PE 18:0_15:0

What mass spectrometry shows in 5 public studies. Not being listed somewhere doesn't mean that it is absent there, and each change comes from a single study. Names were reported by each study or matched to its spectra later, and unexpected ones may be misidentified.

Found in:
MCF-7 cells (Homo sapiens)  1 study
T-47D cells (Homo sapiens)  1 study
A549 cells (Homo sapiens)  1 study
bone marrow-derived macrophages (Mus musculus)  1 study
spleen (Myotis lucifugus)  1 study
spleen (Myotis lucifugus with Pseudogymnoascus destructans)  1 study
white adipose tissue (Myotis lucifugus)  1 study

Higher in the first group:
TLR2 ligand (48 h) vs untreated — bone marrow-derived macrophages from male C57BL/6J mice — 1.7-fold (n=4)
TLR4 ligand (48 h) vs untreated — bone marrow-derived macrophages from male C57BL/6J mice — 1.6-fold (n=4)
TLR7 ligand (48 h) vs untreated — bone marrow-derived macrophages from male C57BL/6J mice — 1.9-fold (n=4)
TLR9 ligand (48 h) vs untreated — bone marrow-derived macrophages from male C57BL/6J mice — 2.3-fold (n=4)
TLR9 ligand (48 h) vs no ligand, both preloaded with acetylated LDL — bone marrow-derived macrophages from male C57BL/6J mice — 1.6-fold (n=4)
TLR2 ligand (24 h) vs untreated — bone marrow-derived macrophages differentiated in culture from C57BL/6J mice — 1.7-fold (n=4)
TLR4 ligand (24 h) vs untreated — bone marrow-derived macrophages differentiated in culture from C57BL/6J mice — 1.7-fold (n=4)
TLR7 ligand (24 h) vs untreated — bone marrow-derived macrophages differentiated in culture from C57BL/6J mice — 1.8-fold (n=4)
TLR9 ligand (24 h) vs untreated — bone marrow-derived macrophages differentiated in culture from C57BL/6J mice — 2-fold (n=4); this study has 5 more such comparisons
TLR2 ligand (48 h) vs untreated, wild type — bone marrow-derived macrophages from C57BL/6J mice — 2.1-fold (n=4)
TLR3 ligand (48 h) vs untreated, wild type — bone marrow-derived macrophages from C57BL/6J mice — 2-fold (n=3)
TLR4 ligand (48 h) vs untreated, wild type — bone marrow-derived macrophages from C57BL/6J mice — 2.5-fold (n=4)
TLR2 ligand (48 h) vs untreated, TRIF knockout — bone marrow-derived macrophages from C57BL/6J mice — 1.5-fold (n=4)
TLR4 ligand (48 h) vs untreated, TRIF knockout — bone marrow-derived macrophages from C57BL/6J mice — 1.6-fold (n=3)
TLR2 ligand (48 h) vs untreated — bone marrow-derived macrophages from C57BL/6J mice — 2.5-fold (n=4)
TLR4 ligand (48 h) vs untreated — bone marrow-derived macrophages from C57BL/6J mice — 2.6-fold (n=4)
TLR7 ligand (48 h) vs untreated — bone marrow-derived macrophages from C57BL/6J mice — 2.6-fold (n=4)
TLR9 ligand (48 h) vs untreated — bone marrow-derived macrophages from C57BL/6J mice — 2.4-fold (n=4)
TLR4 ligand (48 h) vs untreated, in MyD88 knockout — bone marrow-derived macrophages from C57BL/6J mice — 2.2-fold (n=4)
TLR4 ligand vs untreated — bone marrow-derived macrophages from C57BL/6J mice, wild-type — 2.1-fold (n=4)
TLR4 ligand plus interferon-gamma vs untreated — bone marrow-derived macrophages from C57BL/6J mice, wild-type — 2-fold (n=4)
interferon-gamma vs untreated, in IFNAR knockout cells — bone marrow-derived macrophages from C57BL/6J mice, IFNAR knockout — 1.8-fold (n=4)
TLR4 ligand vs untreated, in IFNAR knockout cells — bone marrow-derived macrophages from C57BL/6J mice, IFNAR knockout — 2-fold (n=4)
TLR4 ligand plus interferon-gamma vs untreated, in IFNAR knockout cells — bone marrow-derived macrophages from C57BL/6J mice, IFNAR knockout — 1.8-fold (n=4)
palbociclib (200 nM, 7 days) vs DMSO — human T-47D breast cancer cells — 1.6-fold (n=4)